ZMO1997 (Protoporphyrinogen IX oxidase), Zymomonas mobilis

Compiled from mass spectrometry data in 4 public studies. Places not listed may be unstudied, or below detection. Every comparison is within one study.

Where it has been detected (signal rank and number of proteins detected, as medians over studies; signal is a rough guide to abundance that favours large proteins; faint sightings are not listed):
  cultured cells	no. 1100 of 1700 (1 study)

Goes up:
  cell pellets of Zymomonas mobilis ZM4 expressing Caulobacter crescentus glycosyl hydrolase GH3; cellobiose-adapted growth vs glucose growth: 1.8x (n=3)
  Zymomonas mobilis ZM4 cells grown in rich medium with glucose; aerobic vs anaerobic growth, rich medium, stationary phase: 2.1x (n=3)
  Zymomonas mobilis ZM4 cultures grown anaerobically; 0.3 M ethanol vs untreated minimal medium: 1.6x (n=3)
  Zymomonas mobilis ZM4 cultures grown anaerobically; 0.6 M ethanol vs untreated minimal medium: 1.9x (n=3)